**CG7322, isoform A (CG7322) in Drosophila melanogaster**

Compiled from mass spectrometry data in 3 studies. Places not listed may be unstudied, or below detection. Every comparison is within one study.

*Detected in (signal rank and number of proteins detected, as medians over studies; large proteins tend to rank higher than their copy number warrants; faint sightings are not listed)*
- whole body — no. 870 of 3100 (1 study)
- head — no. 1200 of 5300 (1 study)
- midgut — no. 1600 of 2400 (1 study)